Interferon-gamma for 48 hours versus untreated in human NCI-H1944 lung adenocarcinoma cells with PTP4A1 silenced (rows 1–252 of 1262)

NCI-H1944 lung adenocarcinoma cells were transfected with an siRNA against PTP4A1, a farnesylated phosphatase proposed to regulate interferon signalling. They were then exposed to 10 ng/ml interferon-gamma (IFN-γ) for 48 hours. The comparison is with knockdown cells harvested when IFN-γ was added. IFN-γ drives STAT1-dependent genes, including the MHC class II pathway through its transactivator CIITA.

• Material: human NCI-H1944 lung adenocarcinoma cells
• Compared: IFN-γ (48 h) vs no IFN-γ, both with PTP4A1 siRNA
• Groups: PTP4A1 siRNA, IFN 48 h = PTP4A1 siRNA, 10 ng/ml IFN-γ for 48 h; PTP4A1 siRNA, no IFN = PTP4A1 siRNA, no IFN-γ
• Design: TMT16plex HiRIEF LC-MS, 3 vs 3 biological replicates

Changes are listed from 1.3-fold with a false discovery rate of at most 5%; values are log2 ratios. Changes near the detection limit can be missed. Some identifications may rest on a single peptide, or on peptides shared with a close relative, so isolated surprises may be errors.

Of 9964 proteins compared, 475 were higher and 787 lower in “PTP4A1 siRNA, IFN 48 h” than in “PTP4A1 siRNA, no IFN”.

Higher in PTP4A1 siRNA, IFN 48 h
• KLHDC7B, Kelch domain-containing protein 7B [Q96G42]	+3.3, q=2e-06
• CD74, HLA class II histocompatibility antigen gamma chain [P04233]	+2.8, q=3e-06
• HLA-DRA, HLA class II histocompatibility antigen, DR alpha chain [P01903]	+2.8, q=4e-06
• GBP5, Guanylate-binding protein 5 [Q96PP8]	+2.5, q=2e-06
• SLC15A3, Solute carrier family 15 member 3 [Q8IY34]	+2.5, q=5e-06
• NEXN, Nexilin [Q0ZGT2]	+2.4, q=3e-06
• HLA-F, HLA class I histocompatibility antigen, alpha chain F [P30511]	+2.4, q=2e-06
• UNC5B, Netrin receptor UNC5B [Q8IZJ1]	+2.2, q=4e-06
• GBP1, Guanylate-binding protein 1 [P32455]	+2.2, q=2e-06
• TTLL6, Tubulin polyglutamylase TTLL6 [Q8N841]	+2.0, q=1e-05
• IDO1, Indoleamine 2,3-dioxygenase 1 [P14902]	+2.0, q=3e-06
• BTN3A3, Butyrophilin subfamily 3 member A3 [O00478]	+2.0, q=4e-06
• TXNIP, Thioredoxin-interacting protein [Q9H3M7]	+2.0, q=3e-06
• WARS1, Tryptophan--tRNA ligase, cytoplasmic [P23381]	+1.9, q=2e-06
• CLIC2, Chloride intracellular channel protein 2 [O15247]	+1.8, q=2e-06
• HLA-G, HLA class I histocompatibility antigen, alpha chain G [P17693]	+1.8, q=3e-06
• CD274, Programmed cell death 1 ligand 1 [Q9NZQ7]	+1.8, q=2e-06
• MX2, Interferon-induced GTP-binding protein Mx2 [P20592]	+1.8, q=2e-06
• TAP1, Antigen peptide transporter 1 [Q03518]	+1.7, q=2e-06
• UBE2L6, Ubiquitin/ISG15-conjugating enzyme E2 L6 [O14933]	+1.7, q=2e-06
• TRIM22, E3 ubiquitin-protein ligase TRIM22 [Q8IYM9]	+1.7, q=2e-06
• PSMB10, Proteasome subunit beta type-10 [P40306]	+1.7, q=4e-06
• BATF2, Basic leucine zipper transcriptional factor ATF-like 2 [Q8N1L9]	+1.7, q=6e-06
• GBP4, Guanylate-binding protein 4 [Q96PP9]	+1.7, q=2e-06
• ASPHD2, Aspartate beta-hydroxylase domain-containing protein 2 [Q6ICH7]	+1.7, q=0.0002
• CMPK2, UMP-CMP kinase 2, mitochondrial [Q5EBM0]	+1.6, q=4e-06
• CTSS, Cathepsin S [P25774]	+1.6, q=2e-06
• APOL6, Apolipoprotein L6 [Q9BWW8]	+1.6, q=2e-06
• KCNJ2, Inward rectifier potassium channel 2 [P63252]	+1.6, q=2e-05
• SLFN5, Schlafen family member 5 [Q08AF3]	+1.6, q=2e-06
• SAMHD1, Deoxynucleoside triphosphate triphosphohydrolase SAMHD1 [Q9Y3Z3]	+1.6, q=2e-06
• SERPING1, Plasma protease C1 inhibitor [P05155]	+1.5, q=0.0004
• PIGR, Polymeric immunoglobulin receptor [P01833]	+1.5, q=3e-06
• GIMAP2, GTPase IMAP family member 2 [Q9UG22]	+1.5, q=2e-06
• IFI16, Gamma-interferon-inducible protein 16 [Q16666]	+1.5, q=2e-06
• GSDMB, Gasdermin-B [Q8TAX9]	+1.5, q=3e-06
• OAS2, 2'-5'-oligoadenylate synthase 2 [P29728]	+1.4, q=3e-06
• SPTB, Spectrin beta chain, erythrocytic [P11277]	+1.4, q=1e-05
• TAP2, Antigen peptide transporter 2 [Q03519]	+1.4, q=7e-06
• HIPK4, Homeodomain-interacting protein kinase 4 [Q8NE63]	+1.4, q=6e-05
• APOL2, Apolipoprotein L2 [Q9BQE5]	+1.4, q=3e-06
• PLA2G2A, Phospholipase A2, membrane associated [P14555]	+1.4, q=8e-06
• CLCNKB, Chloride channel protein ClC-Kb [P51801]	+1.4, q=2e-05
• HLA-B, HLA class I histocompatibility antigen, B alpha chain [P01889]	+1.4, q=3e-06
• LAP3, Cytosol aminopeptidase [P28838]	+1.4, q=2e-06
• GBP7, Guanylate-binding protein 7 [Q8N8V2]	+1.4, q=3e-06
• IRF1, Interferon regulatory factor 1 [P10914]	+1.3, q=7e-06
• SAMD9L, Sterile alpha motif domain-containing protein 9-like [Q8IVG5]	+1.3, q=3e-06
• HLA-A, HLA class I histocompatibility antigen, A alpha chain [P04439]	+1.3, q=2e-06
• GBP2, Guanylate-binding protein 2 [P32456]	+1.3, q=3e-06
• B2M, Beta-2-microglobulin [P61769]	+1.3, q=3e-06
• MTTP, Microsomal triglyceride transfer protein large subunit [P55157]	+1.3, q=1e-05
• C2, Complement C2 [P06681]	+1.3, q=1e-05
• HLA-C, HLA class I histocompatibility antigen, C alpha chain [P10321]	+1.3, q=3e-06
• ATF4, Cyclic AMP-dependent transcription factor ATF-4 [P18848]	+1.3, q=5e-05
• IFNG, Interferon gamma [P01579]	+1.3, q=0.0005
• LAMP3, Lysosome-associated membrane glycoprotein 3 [Q9UQV4]	+1.3, q=7e-06
• IFI44L, Interferon-induced protein 44-like [Q53G44]	+1.3, q=3e-05
• RNF213, E3 ubiquitin-protein ligase RNF213 [Q63HN8]	+1.3, q=3e-06
• GABRD, Gamma-aminobutyric acid receptor subunit delta [O14764]	+1.3, q=7e-05
• SLC6A15, Sodium-dependent neutral amino acid transporter B(0)AT2 [Q9H2J7]	+1.2, q=0.0003
• HLA-E, HLA class I histocompatibility antigen, alpha chain E [P13747]	+1.2, q=8e-06
• H1-0, Histone H1.0 [P07305]	+1.2, q=7e-06
• SLC38A2, Sodium-coupled neutral amino acid symporter 2 [Q96QD8]	+1.2, q=2e-05
• BTN3A2, Butyrophilin subfamily 3 member A2 [P78410]	+1.2, q=2e-06
• VCAM1, Vascular cell adhesion protein 1 [P19320]	+1.2, q=4e-06
• BTN3A1, Butyrophilin subfamily 3 member A1 [O00481]	+1.2, q=8e-05
• PSMB9, Proteasome subunit beta type-9 [P28065]	+1.2, q=7e-06
• CEMIP, Cell migration-inducing and hyaluronan-binding protein [Q8WUJ3]	+1.2, q=3e-06
• CEACAM1, Cell adhesion molecule CEACAM1 [P13688]	+1.2, q=2e-05
• CD38, ADP-ribosyl cyclase/cyclic ADP-ribose hydrolase 1 [P28907]	+1.2, q=3e-06
• TLR3, Toll-like receptor 3 [O15455]	+1.2, q=7e-06
• RBCK1, RanBP-type and C3HC4-type zinc finger-containing protein 1 [Q9BYM8]	+1.2, q=3e-06
• TRIB3, Tribbles homolog 3 [Q96RU7]	+1.1, q=7e-06
• STAT2, Signal transducer and activator of transcription 2 [P52630]	+1.1, q=8e-06
• SMIM14, Small integral membrane protein 14 [Q96QK8]	+1.1, q=3e-05
• PML, Protein PML [P29590]	+1.1, q=3e-06
• NEDD9, Enhancer of filamentation 1 [Q14511]	+1.1, q=0.0006
• KCNH7, Voltage-gated inwardly rectifying potassium channel KCNH7 [Q9NS40]	+1.1, q=0.002
• GBP3, Guanylate-binding protein 3 [Q9H0R5]	+1.1, q=6e-06
• DPYD, Dihydropyrimidine dehydrogenase [NADP(+)] [Q12882]	+1.1, q=7e-06
• GTPBP2, GTP-binding protein 2 [Q9BX10]	+1.1, q=3e-06
• MX1, Interferon-induced GTP-binding protein Mx1 [P20591]	+1.1, q=4e-05
• IFIT5, Interferon-induced protein with tetratricopeptide repeats 5 [Q13325]	+1.1, q=5e-06
• SLC38A1, Sodium-coupled neutral amino acid symporter 1 [Q9H2H9]	+1.1, q=1e-05
• DHRS2, Dehydrogenase/reductase SDR family member 2, mitochondrial [Q13268]	+1.1, q=5e-06
• TAPBPL, Tapasin-related protein [Q9BX59]	+1.1, q=5e-06
• C15orf48, chromosome 15 open reading frame 48	+1.0, q=8e-06
• PSTPIP2, Proline-serine-threonine phosphatase-interacting protein 2 [Q9H939]	+1.0, q=1e-05
• AKNA, Microtubule organization protein AKNA [Q7Z591]	+1.0, q=4e-06
• ICAM1, Intercellular adhesion molecule 1 [P05362]	+1.0, q=4e-06
• OBSCN, Obscurin [Q5VST9]	+1.0, q=0.0001
• ISG15, Ubiquitin-like protein ISG15 [P05161]	+1.0, q=2e-05
• PLSCR1, Phospholipid scramblase 1 [O15162]	+1.0, q=0.0002
• UBD, Ubiquitin D [O15205]	+1.0, q=2e-05
• ISG20, Interferon-stimulated gene 20 kDa protein [Q96AZ6]	+1.0, q=5e-06
• GBP6, Guanylate-binding protein 6 [Q6ZN66]	+1.0, q=5e-06
• CXCL10, C-X-C motif chemokine 10 [P02778]	+1.0, q=0.0001
• H1-10, Histone H1.10 [Q92522]	+1.0, q=1e-05
• SESN2, Sestrin-2 [P58004]	+1.0, q=5e-06
• CCDC169, Coiled-coil domain-containing protein 169 [A6NNP5]	+1.0, q=0.0008
• TRANK1, TPR and ankyrin repeat-containing protein 1 [O15050]	+1.0, q=5e-06
• RNASE11, Putative inactive ribonuclease 11 [Q8TAA1]	+1.0, q=4e-06
• UBA7, Ubiquitin-like modifier-activating enzyme 7 [P41226]	+1.0, q=4e-05
• NEBL, Nebulette [O76041]	+1.0, q=2e-05
• SP100, Nuclear autoantigen Sp-100 [P23497]	+1.0, q=9e-06
• SP110, Sp110 nuclear body protein [Q9HB58]	+1.0, q=1e-05
• NFIX, Nuclear factor 1 X-type [Q14938]	+0.9, q=5e-06
• NLRC5, Protein NLRC5 [Q86WI3]	+0.9, q=4e-06
• HAPLN3, Hyaluronan and proteoglycan link protein 3 [Q96S86]	+0.9, q=0.0001
• CCDC110, Coiled-coil domain-containing protein 110 [Q8TBZ0]	+0.9, q=0.0001
• LGALS9, Galectin-9 [O00182]	+0.9, q=0.0004
• IFI44, Interferon-induced protein 44 [Q8TCB0]	+0.9, q=4e-05
• STAT1, Signal transducer and activator of transcription 1-alpha/beta [P42224]	+0.9, q=4e-06
• TCP11L2, T-complex protein 11-like protein 2 [Q8N4U5]	+0.9, q=4e-06
• PSME1, Proteasome activator complex subunit 1 [Q06323]	+0.9, q=4e-06
• SPTA1, Spectrin alpha chain, erythrocytic 1 [P02549]	+0.9, q=9e-06
• NIBAN1, Protein Niban 1 [Q9BZQ8]	+0.9, q=4e-06
• PDK4, [Pyruvate dehydrogenase (acetyl-transferring)] kinase isozyme 4, mitochondrial [Q16654]	+0.9, q=4e-06
• STX11, Syntaxin-11 [O75558]	+0.9, q=2e-05
• MARCHF4, E3 ubiquitin-protein ligase MARCHF4 [Q9P2E8]	+0.9, q=0.0002
• OPTN, Optineurin [Q96CV9]	+0.9, q=5e-06
• TMEM127, Transmembrane protein 127 [O75204]	+0.9, q=0.0001
• IFIT3, Interferon-induced protein with tetratricopeptide repeats 3 [O14879]	+0.9, q=2e-05
• WDR25, WD repeat-containing protein 25 [Q64LD2]	+0.9, q=1e-05
• XAF1, XIAP-associated factor 1 [Q6GPH4]	+0.9, q=2e-05

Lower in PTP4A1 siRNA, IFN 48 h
• ODC1, Ornithine decarboxylase [P11926]	-2.0, q=3e-06
• CDCA7, Cell division cycle-associated protein 7 [Q9BWT1]	-1.8, q=3e-06
• SCEL, Sciellin [O95171]	-1.7, q=2e-06
• EPHA1, Ephrin type-A receptor 1 [P21709]	-1.6, q=8e-05
• TYMS, Thymidylate synthase [P04818]	-1.6, q=2e-06
• CDC20, Cell division cycle protein 20 homolog [Q12834]	-1.6, q=4e-06
• UBE2C, Ubiquitin-conjugating enzyme E2 C [O00762]	-1.6, q=2e-05
• VDR, Vitamin D3 receptor [P11473]	-1.5, q=5e-06
• LRG1, Leucine-rich alpha-2-glycoprotein [P02750]	-1.5, q=2e-06
• ANLN, Anillin [Q9NQW6]	-1.5, q=2e-06
• CHEK1, Serine/threonine-protein kinase Chk1 [O14757]	-1.5, q=5e-06
• GAL3ST1, Galactosylceramide sulfotransferase [Q99999]	-1.5, q=0.0008
• E2F8, Transcription factor E2F8 [A0AVK6]	-1.4, q=3e-06
• GJB1, Gap junction beta-1 protein [P08034]	-1.4, q=2e-05
• CLSPN, Claspin [Q9HAW4]	-1.4, q=4e-06
• SKP2, S-phase kinase-associated protein 2 [Q13309]	-1.4, q=2e-06
• PSRC1, Proline/serine-rich coiled-coil protein 1 [Q6PGN9]	-1.4, q=4e-05
• CCL5, C-C motif chemokine 5 [P13501]	-1.4, q=0.0001
• CCND3, G1/S-specific cyclin-D3 [P30281]	-1.4, q=2e-06
• RAD18, E3 ubiquitin-protein ligase RAD18 [Q9NS91]	-1.4, q=5e-06
• MCM10, Protein MCM10 homolog [Q7L590]	-1.4, q=7e-06
• LBP, Lipopolysaccharide-binding protein [P18428]	-1.4, q=5e-06
• UBE2T, Ubiquitin-conjugating enzyme E2 T [Q9NPD8]	-1.4, q=7e-06
• FGFBP1, Fibroblast growth factor-binding protein 1 [Q14512]	-1.3, q=2e-06
• GMNN, Geminin [O75496]	-1.3, q=1e-05
• PRAME, Melanoma antigen preferentially expressed in tumors [P78395]	-1.3, q=1e-05
• PRR5L, Proline-rich protein 5-like [Q6MZQ0]	-1.3, q=3e-06
• AURKA, Aurora kinase A [O14965]	-1.2, q=2e-05
• ASF1B, Histone chaperone ASF1B [Q9NVP2]	-1.2, q=4e-05
• KMT5A, N-lysine methyltransferase KMT5A [Q9NQR1]	-1.2, q=6e-05
• FGFR1, Fibroblast growth factor receptor 1 [P11362]	-1.2, q=5e-06
• CDCA3, Cell division cycle-associated protein 3 [Q99618]	-1.2, q=4e-06
• HELLS, Lymphoid-specific helicase [Q9NRZ9]	-1.2, q=4e-06
• FAM111B, Serine protease FAM111B [Q6SJ93]	-1.2, q=3e-06
• ZWINT, Outer kinetochore KNL1 complex subunit ZWINT [O95229]	-1.2, q=8e-06
• SYDE1, Rho GTPase-activating protein SYDE1 [Q6ZW31]	-1.2, q=0.0002
• PHLDA2, Pleckstrin homology-like domain family A member 2 [Q53GA4]	-1.2, q=2e-05
• ARL4C, ADP-ribosylation factor-like protein 4C [P56559]	-1.2, q=8e-06
• RRM1, Ribonucleoside-diphosphate reductase large subunit [P23921]	-1.2, q=5e-06
• USP1, Ubiquitin carboxyl-terminal hydrolase 1 [O94782]	-1.2, q=2e-06
• FSTL1, Follistatin-related protein 1 [Q12841]	-1.1, q=4e-06
• GTSE1, G2 and S phase-expressed protein 1 [Q9NYZ3]	-1.1, q=6e-06
• RRM2, Ribonucleoside-diphosphate reductase subunit M2 [P31350]	-1.1, q=4e-06
• CKS2, Cyclin-dependent kinases regulatory subunit 2 [P33552]	-1.1, q=1e-05
• SPDEF, SAM pointed domain-containing Ets transcription factor [O95238]	-1.1, q=9e-05
• C4orf46, Renal cancer differentiation gene 1 protein [Q504U0]	-1.1, q=2e-05
• RHPN1, Rhophilin-1 [Q8TCX5]	-1.1, q=3e-05
• MMP15, Matrix metalloproteinase-15 [P51511]	-1.1, q=3e-06
• FBXO5, F-box only protein 5 [Q9UKT4]	-1.1, q=1e-05
• FADS2, Acyl-CoA 6-desaturase [O95864]	-1.1, q=5e-06
• KIF20A, Kinesin-like protein KIF20A [O95235]	-1.1, q=3e-06
• CRYAB, Alpha-crystallin B chain [P02511]	-1.1, q=5e-05
• KIF18B, Kinesin-like protein KIF18B [Q86Y91]	-1.1, q=4e-05
• BIRC5, Baculoviral IAP repeat-containing protein 5 [O15392]	-1.1, q=1e-05
• SGK2, Serine/threonine-protein kinase Sgk2 [Q9HBY8]	-1.1, q=3e-06
• RAD51AP1, RAD51-associated protein 1 [Q96B01]	-1.1, q=3e-05
• DYNC2I2, Cytoplasmic dynein 2 intermediate chain 2 [Q96EX3]	-1.1, q=8e-06
• ESCO2, N-acetyltransferase ESCO2 [Q56NI9]	-1.1, q=2e-05
• TMA7, Translation machinery-associated protein 7 [Q9Y2S6]	-1.1, q=1e-05
• SPON1, Spondin-1 [Q9HCB6]	-1.0, q=3e-06
• KPNA2, Importin subunit alpha-1 [P52292]	-1.0, q=3e-06
• DNAJB5, DnaJ homolog subfamily B member 5 [O75953]	-1.0, q=0.0003
• SMTN, Smoothelin [P53814]	-1.0, q=3e-06
• ULBP2, UL16-binding protein 2 [Q9BZM5]	-1.0, q=8e-06
• PRADC1, Protease-associated domain-containing protein 1 [Q9BSG0]	-1.0, q=0.0005
• LRRC45, Leucine-rich repeat-containing protein 45 [Q96CN5]	-1.0, q=0.0009
• NEIL3, Endonuclease 8-like 3 [Q8TAT5]	-1.0, q=2e-05
• MIS18A, Protein Mis18-alpha [Q9NYP9]	-1.0, q=1e-05
• ARHGEF39, Rho guanine nucleotide exchange factor 39 [Q8N4T4]	-1.0, q=3e-05
• TCF3, Transcription factor E2-alpha [P15923]	-1.0, q=2e-05
• ARHGAP11A, Rho GTPase-activating protein 11A [Q6P4F7]	-1.0, q=8e-06
• IRF4, Interferon regulatory factor 4 [Q15306]	-1.0, q=3e-05
• ITGAD, Integrin alpha-D [Q13349]	-1.0, q=0.01
• EXO1, Exonuclease 1 [Q9UQ84]	-1.0, q=6e-06
• CENPF, Centromere protein F [P49454]	-1.0, q=3e-06
• TK1, Thymidine kinase, cytosolic [P04183]	-1.0, q=2e-05
• CENPE, Centromere-associated protein E [Q02224]	-1.0, q=4e-06
• OAT, Ornithine aminotransferase, mitochondrial [P04181]	-1.0, q=3e-06
• MMACHC, Cyanocobalamin reductase / alkylcobalamin dealkylase [Q9Y4U1]	-1.0, q=3e-05
• TPX2, Targeting protein for Xklp2 [Q9ULW0]	-1.0, q=5e-06
• TMEM164, Transmembrane protein 164 [Q5U3C3]	-1.0, q=0.0003
• TMEM92, Transmembrane protein 92 [Q6UXU6]	-1.0, q=0.0003
• PLK1, Serine/threonine-protein kinase PLK1 [P53350]	-1.0, q=4e-06
• DLGAP5, Disks large-associated protein 5 [Q15398]	-1.0, q=4e-06
• NETO2, Neuropilin and tolloid-like protein 2 [Q8NC67]	-1.0, q=2e-05
• CDC25B, M-phase inducer phosphatase 2 [P30305]	-0.9, q=8e-06
• CDC6, Cell division control protein 6 homolog [Q99741]	-0.9, q=6e-05
• GABRA2, Gamma-aminobutyric acid receptor subunit alpha-2 [P47869]	-0.9, q=5e-06
• VWA1, von Willebrand factor A domain-containing protein 1 [Q6PCB0]	-0.9, q=8e-06
• CKAP2L, Cytoskeleton-associated protein 2-like [Q8IYA6]	-0.9, q=5e-06
• RAD54L, DNA repair and recombination protein RAD54-like [Q92698]	-0.9, q=0.0002
• SLC19A1, Reduced folate transporter [P41440]	-0.9, q=2e-05
• ATAD2, ATPase family AAA domain-containing protein 2 [Q6PL18]	-0.9, q=5e-06
• PAIP2B, Polyadenylate-binding protein-interacting protein 2B [Q9ULR5]	-0.9, q=3e-05
• CDT1, DNA replication factor Cdt1 [Q9H211]	-0.9, q=1e-05
• PKMYT1, Membrane-associated tyrosine- and threonine-specific cdc2-inhibitory kinase [Q99640]	-0.9, q=7e-06
• BUB1B, Mitotic checkpoint serine/threonine-protein kinase BUB1 beta [O60566]	-0.9, q=2e-05
• DEPDC1B, DEP domain-containing protein 1B [Q8WUY9]	-0.9, q=0.0003
• S100A12, Protein S100-A12 [P80511]	-0.9, q=0.0003
• SAPCD2, Suppressor APC domain-containing protein 2 [Q86UD0]	-0.9, q=4e-06
• USP37, Ubiquitin carboxyl-terminal hydrolase 37 [Q86T82]	-0.9, q=0.0001
• SGO1, Shugoshin 1 [Q5FBB7]	-0.9, q=0.0001
• DEPDC1, DEP domain-containing protein 1A [Q5TB30]	-0.9, q=1e-05
• ZNF367, Zinc finger protein 367 [Q7RTV3]	-0.9, q=6e-05
• AURKB, Aurora kinase B [Q96GD4]	-0.9, q=0.0001
• TNS2, Tensin-2 [Q63HR2]	-0.9, q=4e-06
• AKIRIN2, Akirin-2 [Q53H80]	-0.9, q=2e-05
• MYORG, Myogenesis-regulating glycosidase [Q6NSJ0]	-0.9, q=0.0002
• UGT3A1, UDP-glucuronosyltransferase 3A1 [Q6NUS8]	-0.9, q=3e-05
• HMGCS1, Hydroxymethylglutaryl-CoA synthase, cytoplasmic [Q01581]	-0.9, q=8e-06
• ECT2, Protein ECT2 [Q9H8V3]	-0.9, q=5e-06
• C1QTNF6, Complement C1q tumor necrosis factor-related protein 6 [Q9BXI9]	-0.9, q=4e-05
• NAA40, N-alpha-acetyltransferase 40 [Q86UY6]	-0.9, q=1e-05
• GPSM2, G-protein-signaling modulator 2 [P81274]	-0.9, q=1e-05
• FAM83D, Protein FAM83D [Q9H4H8]	-0.9, q=3e-05
• NUSAP1, Nucleolar and spindle-associated protein 1 [Q9BXS6]	-0.9, q=2e-05
• TOP2A, DNA topoisomerase 2-alpha [P11388]	-0.9, q=5e-06
• SPX, Spexin [Q9BT56]	-0.9, q=8e-05
• CBX2, Chromobox protein homolog 2 [Q14781]	-0.9, q=0.0002
• MKI67, Proliferation marker protein Ki-67 [P46013]	-0.9, q=9e-06
• IL1R2, Interleukin-1 receptor type 2 [P27930]	-0.9, q=7e-06
• WDR76, WD repeat-containing protein 76 [Q9H967]	-0.8, q=6e-05
• UBE2E3, Ubiquitin-conjugating enzyme E2 E3 [Q969T4]	-0.8, q=0.0006
• PAQR7, Membrane progestin receptor alpha [Q86WK9]	-0.8, q=3e-05
• E2F7, Transcription factor E2F7 [Q96AV8]	-0.8, q=2e-05
• KNL1, Outer kinetochore KNL1 complex subunit KNL1 [Q8NG31]	-0.8, q=9e-06

MHC class II proteins are among the largest increases (CD74 7.0x, HLA-DRA 6.8x), alongside GBP1, GBP5, IDO1 and PD-L1 (CD274). DNA replication and mitotic proteins such as CHEK1, E2F8, MCM10, AURKA and CDC20 fall. The treated cells spent two more days in culture, so density may add to this decrease.